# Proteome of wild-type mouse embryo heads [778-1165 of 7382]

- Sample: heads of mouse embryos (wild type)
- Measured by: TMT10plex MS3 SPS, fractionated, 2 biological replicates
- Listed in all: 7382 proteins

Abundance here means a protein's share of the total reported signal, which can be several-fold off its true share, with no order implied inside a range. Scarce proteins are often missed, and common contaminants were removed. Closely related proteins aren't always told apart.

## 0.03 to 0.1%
Anp32e (Acidic leucine-rich nuclear phosphoprotein 32 family member E); Anxa5 (Annexin A5); Atp5f1c (ATP synthase F(1) complex subunit gamma, mitochondrial); Atxn2l (Ataxin-2-like protein); Dis3l2 (DIS3-like exonuclease 2); Dync2h1 (Cytoplasmic dynein 2 heavy chain 1); Eif4b (Eukaryotic translation initiation factor 4B); Enah (Protein enabled homolog); Eps15l1 (Epidermal growth factor receptor substrate 15-like 1); Erbin (Erbin); Hmbs (Porphobilinogen deaminase); Isyna1 (Inositol-3-phosphate synthase 1); Kntc1 (Kinetochore-associated protein 1).
Nup188 (Nucleoporin NUP188); Phb1 (Prohibitin 1); Pnp (Purine nucleoside phosphorylase); Pogz (Pogo transposable element with ZNF domain); Ppp1r9b (Neurabin-2); Prpf40a (Pre-mRNA-processing factor 40 homolog A); Psma3 (Proteasome subunit alpha type-3); Psmb3 (Proteasome subunit beta type-3); Psme3 (Proteasome activator complex subunit 3); Rbm39 (RNA-binding protein 39); Rtn1 (Reticulon-1); Sec23a (Protein transport protein Sec23A); Stxbp1 (Syntaxin-binding protein 1).
Tuba1a (Tubulin alpha-1A chain).

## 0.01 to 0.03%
A2m (Alpha-2-macroglobulin-P); Acaa1a (3-ketoacyl-CoA thiolase A, peroxisomal); Acad9 (Complex I assembly factor ACAD9, mitochondrial); Acat1 (Acetyl-CoA acetyltransferase, mitochondrial); Acat2 (Acetyl-CoA acetyltransferase, cytosolic); Acsf2 (Medium-chain acyl-CoA ligase ACSF2, mitochondrial); Actn2 (Alpha-actinin-2); Actr2 (Actin-related protein 2); Add1 (Alpha-adducin); Add3 (Gamma-adducin); Adsl (Adenylosuccinate lyase); Ago2 (Protein argonaute-2); Agrn (Agrin); Aifm1 (Apoptosis-inducing factor 1, mitochondrial); Ak3 (GTP:AMP phosphotransferase AK3, mitochondrial); Akap8 (A-kinase anchor protein 8); Akr1a1 (Aldo-keto reductase family 1 member A1); Aldh7a1 (Alpha-aminoadipic semialdehyde dehydrogenase); Aldh9a1 (4-trimethylaminobutyraldehyde dehydrogenase); Ank3 (Ankyrin-3); Anp32a (Acidic leucine-rich nuclear phosphoprotein 32 family member A); Ap3b2 (AP-3 complex subunit beta-2); Aqr (RNA helicase aquarius); Arhgap1 (Rho GTPase-activating protein 1); Arhgap5 (Rho GTPase-activating protein 5); Arih1 (E3 ubiquitin-protein ligase ARIH1); Atad3a (ATPase family AAA domain-containing protein 3A).
Atm (Serine-protein kinase ATM); Atp13a1 (Endoplasmic reticulum transmembrane helix translocase); Atp5pb (ATP synthase peripheral stalk subunit b, mitochondrial); Atp5po (ATP synthase peripheral stalk subunit OSCP, mitochondrial); Atp6v1c1 (V-type proton ATPase subunit C 1); Bag6 (Large proline-rich protein BAG6); Bcap31 (B-cell receptor-associated protein 31); Bin1 (Myc box-dependent-interacting protein 1); Bod1l (Biorientation of chromosomes in cell division protein 1-like 1); Bop1 (Ribosome biogenesis protein BOP1); Btf3 (Transcription factor BTF3); Btf3l4 (Transcription factor BTF3 homolog 4); Bzw2 (eIF5-mimic protein 1); Cab39 (Calcium-binding protein 39); Camsap1 (Calmodulin-regulated spectrin-associated protein 1); Capn2 (Calpain-2 catalytic subunit); Capza2 (F-actin-capping protein subunit alpha-2); Casp3 (Caspase-3); Cast (Calpastatin); Cat (Catalase); Ccdc25 (Coiled-coil domain-containing protein 25); Ccdc47 (PAT complex subunit CCDC47); Cdc16 (Cell division cycle protein 16 homolog); Cdc23 (Cell division cycle protein 23 homolog); Cdc73 (Parafibromin); Cdk11b (Cyclin-dependent kinase 11B); Cdk4 (Cyclin-dependent kinase 4).
Cdv3 (Protein CDV3); Cep131 (Centrosomal protein of 131 kDa); Cfl2 (Cofilin-2); Champ1 (Chromosome alignment-maintaining phosphoprotein 1); Chd7 (Chromodomain-helicase-DNA-binding protein 7); Chmp4b (Charged multivesicular body protein 4b); Chordc1 (Cysteine and histidine-rich domain-containing protein 1); Clasp2 (CLIP-associating protein 2); Cmpk1 (UMP-CMP kinase); Cnn2 (Calponin-2); Col6a1 (Collagen alpha-1(VI) chain); Cops3 (COP9 signalosome complex subunit 3); Cops5 (COP9 signalosome complex subunit 5); Cpne3 (Copine-3); Cpsf2 (Cleavage and polyadenylation specificity factor subunit 2); Crabp1 (Cellular retinoic acid-binding protein 1); Crkl (Crk-like protein); Crym (Ketimine reductase mu-crystallin); Csk (Tyrosine-protein kinase CSK); Csnk2a1 (Casein kinase II subunit alpha); Ctc1 (CST complex subunit CTC1); Ctcf (Transcriptional repressor CTCF); Ctnna2 (Catenin alpha-2); Ctps1 (CTP synthase 1); Ctps2 (CTP synthase 2); Cttn (Src substrate cortactin); Cul2 (Cullin-2).
Cul7 (Cullin-7); Cyb5r3 (NADH-cytochrome b5 reductase 3); Cycs (Cytochrome c, somatic); Cyp51a1 (Lanosterol 14-alpha demethylase); Dab2 (Disabled homolog 2); Dcakd (Dephospho-CoA kinase domain-containing protein); Dchs1 (Protocadherin-16); Dctn2 (Dynactin subunit 2); Ddah2 (Putative hydrolase DDAH2); Dido1 (Death-inducer obliterator 1); Dip2b (Disco-interacting protein 2 homolog B); Dnajb11 (DnaJ homolog subfamily B member 11); Dnajc8 (DnaJ homolog subfamily C member 8); Dnm2 (Dynamin-2); Dpp9 (Dipeptidyl peptidase 9); Drg2 (Developmentally-regulated GTP-binding protein 2); Dync1li2 (Cytoplasmic dynein 1 light intermediate chain 2); Edc4 (Enhancer of mRNA-decapping protein 4); Ehmt2 (Histone-lysine N-methyltransferase EHMT2); Eif2s3x (Eukaryotic translation initiation factor 2 subunit 3, X-linked); Eif3f (Eukaryotic translation initiation factor 3 subunit F); Eif3g (Eukaryotic translation initiation factor 3 subunit G); Eif3h (Eukaryotic translation initiation factor 3 subunit H); Eif3m (Eukaryotic translation initiation factor 3 subunit M); Eif4a2 (Eukaryotic initiation factor 4A-II); Eif5a (Eukaryotic translation initiation factor 5A-1); Elmo2 (Engulfment and cell motility protein 2).
Emc1 (ER membrane protein complex subunit 1); Esd (S-formylglutathione hydrolase); Esyt1 (Extended synaptotagmin-1); Etfa (Electron transfer flavoprotein subunit alpha, mitochondrial); Etfb (Electron transfer flavoprotein subunit beta); Exoc4 (Exocyst complex component 4); Fabp5 (Fatty acid-binding protein 5); Fabp7 (Fatty acid-binding protein, brain); Faf1 (FAS-associated factor 1); Farsb (Phenylalanine--tRNA ligase beta subunit); Fbl (rRNA 2'-O-methyltransferase fibrillarin); Fga (Fibrinogen alpha chain); Fmr1 (Fragile X messenger ribonucleoprotein 1); Fnbp1l (Formin-binding protein 1-like); G3bp2 (Ras GTPase-activating protein-binding protein 2); Gatad2b (Transcriptional repressor p66-beta); Gfpt1 (Glutamine--fructose-6-phosphate aminotransferase [isomerizing] 1); Glud1 (Glutamate dehydrogenase 1, mitochondrial); Glyr1 (Cytokine-like nuclear factor N-PAC); Gnl2 (Nucleolar GTP-binding protein 2); Gnl3 (Guanine nucleotide-binding protein-like 3); Golga3 (Golgin subfamily A member 3); Gpx1 (Glutathione peroxidase 1); Grb10 (Growth factor receptor-bound protein 10); Gsn (Gelsolin); Gstm5 (Glutathione S-transferase Mu 5); Gstp1 (Glutathione S-transferase P 1).
Gtf3c4 (General transcription factor 3C polypeptide 4); Gtpbp1 (GTP-binding protein 1); Hadhb (Trifunctional enzyme subunit beta, mitochondrial); Hars1 (Histidine--tRNA ligase, cytoplasmic); Hgs (Hepatocyte growth factor-regulated tyrosine kinase substrate); Hk2 (Hexokinase-2); Hnrnpa0 (Heterogeneous nuclear ribonucleoprotein A0); Hnrnpdl (Heterogeneous nuclear ribonucleoprotein D-like); Hook3 (Protein Hook homolog 3); Hsd17b12 (Very-long-chain 3-oxoacyl-CoA reductase); Hspa4l (Heat shock 70 kDa protein 4L); Igf2bp2 (Insulin-like growth factor 2 mRNA-binding protein 2); Ilkap (Integrin-linked kinase-associated serine/threonine phosphatase 2C); Inppl1 (Phosphatidylinositol 3,4,5-trisphosphate 5-phosphatase 2); Ints3 (Integrator complex subunit 3); Ints4 (Integrator complex subunit 4); Ist1 (IST1 homolog); Itgav (Integrin alpha-V); Itih2 (Inter-alpha-trypsin inhibitor heavy chain H2); Itpa (Inosine triphosphate pyrophosphatase); Kalrn (Kalirin); Kif11 (Kinesin-like protein KIF11); Kif21b (Kinesin-like protein KIF21B); Klc1 (Kinesin light chain 1); Lamc1 (Laminin subunit gamma-1); Lancl2 (LanC-like protein 2); Lap3 (Cytosol aminopeptidase).
Larp7 (La-related protein 7); Lasp1 (LIM and SH3 domain protein 1); Lbr (Delta(14)-sterol reductase LBR); Lcp1 (Plastin-2); Letm1 (Mitochondrial proton/calcium exchanger protein); Lig3 (DNA ligase 3); Lima1 (LIM domain and actin-binding protein 1); Limch1 (LIM and calponin homology domains-containing protein 1); Lrch2 (Leucine-rich repeat and calponin homology domain-containing protein 2); Ltn1 (E3 ubiquitin-protein ligase listerin); Lum (Lumican); Lyar (Cell growth-regulating nucleolar protein); Macroh2a2 (Core histone macro-H2A.2); Maoa (Amine oxidase [flavin-containing] A); Map4k4 (Mitogen-activated protein kinase kinase kinase kinase 4); Map6 (Microtubule-associated protein 6); Mapk1 (Mitogen-activated protein kinase 1); Mcmbp (Mini-chromosome maintenance complex-binding protein); Mdh1 (Malate dehydrogenase, cytoplasmic); Med12 (Mediator of RNA polymerase II transcription subunit 12); Med23 (Mediator of RNA polymerase II transcription subunit 23); Mical1 ([F-actin]-monooxygenase MICAL1); Mmut (Methylmalonyl-CoA mutase, mitochondrial); Mon2 (Protein MON2 homolog); Mov10 (Putative helicase MOV-10); Mtap (S-methyl-5'-thioadenosine phosphorylase); Mycbp2 (E3 ubiquitin-protein ligase MYCBP2).
Myl1 (Myosin light chain 1/3, skeletal muscle isoform); Myo6 (Unconventional myosin-VI); Myo9b (Unconventional myosin-IXb); Naa35 (N-alpha-acetyltransferase 35, NatC auxiliary subunit); Naca (Nascent polypeptide-associated complex subunit alpha, muscle-specific form); Nae1 (NEDD8-activating enzyme E1 regulatory subunit); Nampt (Nicotinamide phosphoribosyltransferase); Nap1l4 (Nucleosome assembly protein 1-like 4); Nars1 (Asparagine--tRNA ligase, cytoplasmic); Nbea (Neurobeachin); Ncaph (Condensin complex subunit 2); Nek9 (Serine/threonine-protein kinase Nek9); Nmral1 (NmrA-like family domain-containing protein 1); Nmt1 (Glycylpeptide N-tetradecanoyltransferase 1); Nolc1 (Nucleolar and coiled-body phosphoprotein 1); Nomo1 (BOS complex subunit NOMO1); Nova1 (RNA-binding protein Nova-1); Nsd1 (Histone-lysine N-methyltransferase, H3 lysine-36 specific); Nsfl1c (NSFL1 cofactor p47); Nucb1 (Nucleobindin-1); Nup107 (Nuclear pore complex protein Nup107); Nup210 (Nuclear pore membrane glycoprotein 210); Nup214 (Nuclear pore complex protein Nup214); Nup50 (Nuclear pore complex protein Nup50); Nup54 (Nuclear pore complex protein Nup54); Nup85 (Nuclear pore complex protein Nup85); Nxf1 (Nuclear RNA export factor 1).
Osbp (Oxysterol-binding protein 1); Pafah1b3 (Platelet-activating factor acetylhydrolase IB subunit alpha1); Pak2 (Serine/threonine-protein kinase PAK 2); Palld (Palladin); Papola (Poly(A) polymerase alpha); Pdcd4 (Programmed cell death protein 4); Pdhb (Pyruvate dehydrogenase E1 component subunit beta, mitochondrial); Pdxdc1 (Pyridoxal-dependent decarboxylase domain-containing protein 1); Pfkl (ATP-dependent 6-phosphofructokinase, liver type); Pfkm (ATP-dependent 6-phosphofructokinase, muscle type); Pgam1 (Phosphoglycerate mutase 1); Pgm1 (Phosphoglucomutase-1); Pgm2l1 (Glucose 1,6-bisphosphate synthase); Pgm3 (Phosphoacetylglucosamine mutase); Pgrmc1 (Membrane-associated progesterone receptor component 1); Plcg1 (1-phosphatidylinositol 4,5-bisphosphate phosphodiesterase gamma-1); Plg (Plasminogen); Plin3 (Perilipin-3); Plod1 (Procollagen-lysine,2-oxoglutarate 5-dioxygenase 1); Pola1 (DNA polymerase alpha catalytic subunit); Poldip3 (Polymerase delta-interacting protein 3); Ppib (Peptidyl-prolyl cis-trans isomerase B); Ppme1 (Protein phosphatase methylesterase 1); Ppp1r10 (Serine/threonine-protein phosphatase 1 regulatory subunit 10); Ppp1r12a (Protein phosphatase 1 regulatory subunit 12A); Ppp1r7 (Protein phosphatase 1 regulatory subunit 7); Ppp2r1b (Serine/threonine-protein phosphatase 2A 65 kDa regulatory subunit A beta isoform).
Ppp4r1 (Serine/threonine-protein phosphatase 4 regulatory subunit 1); Prdx3 (Thioredoxin-dependent peroxide reductase, mitochondrial); Prdx5 (Peroxiredoxin-5, mitochondrial); Prkar2a (cAMP-dependent protein kinase type II-alpha regulatory subunit); Prmt5 (Protein arginine N-methyltransferase 5); Prpf19 (Pre-mRNA-processing factor 19); Prpf31 (U4/U6 small nuclear ribonucleoprotein Prp31); Psma7 (Proteasome subunit alpha type-7); Psmd5 (26S proteasome non-ATPase regulatory subunit 5); Psmd8 (26S proteasome non-ATPase regulatory subunit 8); Ptk2 (Focal adhesion kinase 1); Ptpn11 (Tyrosine-protein phosphatase non-receptor type 11); Pus7 (Pseudouridylate synthase 7 homolog); Pxdn (Peroxidasin homolog); Rab18 (Ras-related protein Rab-18); Rab5c (Ras-related protein Rab-5C); Rab7a (Ras-related protein Rab-7a); Rabep1 (Rab GTPase-binding effector protein 1); Rad50 (DNA repair protein RAD50); Raver1 (Ribonucleoprotein PTB-binding 1); Rbbp6 (E3 ubiquitin-protein ligase RBBP6); Rbm14 (RNA-binding protein 14); Rbm26 (RNA-binding protein 26); Rnf214 (RING finger protein 214); Rnf40 (E3 ubiquitin-protein ligase BRE1B); Rnmt (mRNA cap guanine-N(7) methyltransferase); Rnpep (Aminopeptidase B).
Rock2 (Rho-associated protein kinase 2); Rpap3 (RNA polymerase II-associated protein 3); Rpl13a (Large ribosomal subunit protein uL13); Rpl21 (Large ribosomal subunit protein eL21); Rpl24 (Large ribosomal subunit protein eL24); Rpl27a (Large ribosomal subunit protein uL15); Rpl31 (Large ribosomal subunit protein eL31); Rpl36a (Large ribosomal subunit protein eL42); Rpl38 (Large ribosomal subunit protein eL38); Rps24 (Small ribosomal subunit protein eS24); Rps8 (Small ribosomal subunit protein eS8); Rrp12 (RRP12-like protein); Rsl1d1 (Ribosomal L1 domain-containing protein 1); Rsu1 (Ras suppressor protein 1); Rtf1 (RNA polymerase-associated protein RTF1 homolog); Safb (Scaffold attachment factor B1); Samhd1 (Deoxynucleoside triphosphate triphosphohydrolase SAMHD1); Sars1 (Serine--tRNA ligase, cytoplasmic); Sart1 (U4/U6.U5 tri-snRNP-associated protein 1); Scfd1 (Sec1 family domain-containing protein 1); Scp2 (Sterol carrier protein 2); Scrib (Protein scribble homolog); Sec16a (Protein transport protein Sec16A); Sec23ip (SEC23-interacting protein); Septin3 (Neuronal-specific septin-3); Sf1 (Splicing factor 1); Sfr1 (Swi5-dependent recombination DNA repair protein 1 homolog).
Sgta (Small glutamine-rich tetratricopeptide repeat-containing protein alpha); Sh3bgrl (Adapter Sh3bgrl); Slc3a2 (Amino acid transporter heavy chain SLC3A2); Smu1 (WD40 repeat-containing protein SMU1); Snw1 (SNW domain-containing protein 1); Snx1 (Sorting nexin-1); Snx5 (Sorting nexin-5); Spag9 (C-Jun-amino-terminal kinase-interacting protein 4); Spats2l (SPATS2-like protein); Specc1l (Cytospin-A); Srpk1 (SRSF protein kinase 1); Srpra (Signal recognition particle receptor subunit alpha); Ssrp1 (FACT complex subunit SSRP1); Stag1 (Cohesin subunit SA-1); Strip1 (Striatin-interacting protein 1); Sub1 (Activated RNA polymerase II transcriptional coactivator p15); Suclg1 (Succinate--CoA ligase [ADP/GDP-forming] subunit alpha, mitochondrial); Suclg2 (Succinate--CoA ligase [GDP-forming] subunit beta, mitochondrial); Supt16h (FACT complex subunit SPT16); Tes (Testin); Thada (tRNA (32-2'-O)-methyltransferase regulator THADA); Thoc1 (THO complex subunit 1); Thsd7a (Thrombospondin type-1 domain-containing protein 7A); Thumpd1 (THUMP domain-containing protein 1); Timm44 (Mitochondrial import inner membrane translocase subunit TIM44); Tmed2 (Transmembrane emp24 domain-containing protein 2); Tnks1bp1 (182 kDa tankyrase-1-binding protein).
Tnpo3 (Transportin-3); Trim33 (E3 ubiquitin-protein ligase TRIM33); Ttll12 (Tubulin--tyrosine ligase-like protein 12); Ttr (Transthyretin); Tut4 (Terminal uridylyltransferase 4); Twf1 (Twinfilin-1); Txlna (Alpha-taxilin); Txnrd1 (Thioredoxin reductase 1, cytoplasmic); Ube2l3 (Ubiquitin-conjugating enzyme E2 L3); Ube4b (Ubiquitin conjugation factor E4 B); Ubqln4 (Ubiquilin-4); Ubtf (Nucleolar transcription factor 1); Ugp2 (UTP--glucose-1-phosphate uridylyltransferase); Umps (Uridine 5'-monophosphate synthase); Usp24 (Ubiquitin carboxyl-terminal hydrolase 24); Vac14 (Protein VAC14 homolog); Vapa (Vesicle-associated membrane protein-associated protein A); Vbp1 (Prefoldin subunit 3); Vps8 (Vacuolar protein sorting-associated protein 8 homolog); Wapl (Wings apart-like protein homolog); Washc2 (WASH complex subunit 2); Wbp11 (WW domain-binding protein 11); Wdfy3 (WD repeat and FYVE domain-containing protein 3); Wdhd1 (WD repeat and HMG-box DNA-binding protein 1); Xpnpep1 (Xaa-Pro aminopeptidase 1); Xrcc5 (X-ray repair cross-complementing protein 5); Xrcc6 (X-ray repair cross-complementing protein 6).
Ybx1 (Y-box-binding protein 1); Ywhag (14-3-3 protein gamma); Zc3h11a (Zinc finger CCCH domain-containing protein 11A); Zc3h15 (Zinc finger CCCH domain-containing protein 15); Zcchc3 (Zinc finger CCHC domain-containing protein 3); Zfr (Zinc finger RNA-binding protein); Zmym4 (Zinc finger MYM-type protein 4); Znf462 (Zinc finger protein 462); Znf512 (Zinc finger protein 512); Zw10 (Centromere/kinetochore protein zw10 homolog).